**Dennd2b DENN domain containing 2B, Rattus norvegicus [D4A9H6]**

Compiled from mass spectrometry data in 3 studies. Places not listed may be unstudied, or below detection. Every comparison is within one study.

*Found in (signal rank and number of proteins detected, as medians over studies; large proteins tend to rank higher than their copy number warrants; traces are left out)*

bone marrow mesenchymal stromal cells	rank 2500 of 7300 (1 study)
submandibular gland	rank 3000 of 4700 (1 study)

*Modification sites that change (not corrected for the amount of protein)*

S367 phosphorylation (D4A9H6): hyperosmotic stress vs untreated, in differentiated rat L6 myotubes: 18-fold lower (n=3)
S478 phosphorylation (D4A9H6): thapsigargin vs untreated, in differentiated rat L6 myotubes: 1.8-fold higher (n=4)
S478 phosphorylation (D4A9H6): hyperosmotic stress vs untreated, in differentiated rat L6 myotubes: 4.1-fold higher (n=3)
S482 phosphorylation (D4A9H6): hyperosmotic stress vs untreated, in differentiated rat L6 myotubes: 1.7-fold higher (n=3)
S485 phosphorylation (D4A9H6): DNP vs untreated, in differentiated rat L6 myotubes: 1.9-fold higher (n=4)
S488 phosphorylation (D4A9H6): DNP vs untreated, in differentiated rat L6 myotubes: 1.9-fold higher (n=4)
S585 phosphorylation (D4A9H6): TPA vs untreated, in differentiated rat L6 myotubes: 2.4-fold higher (n=3)
S585 phosphorylation (D4A9H6): hyperosmotic stress vs untreated, in differentiated rat L6 myotubes: 2.4-fold higher (n=3)
S76 phosphorylation (D4A9H6): hyperosmotic stress vs untreated, in differentiated rat L6 myotubes: 1.6-fold lower (n=3)
T361 phosphorylation (D4A9H6): hyperosmotic stress vs untreated, in differentiated rat L6 myotubes: 3.4-fold lower (n=3)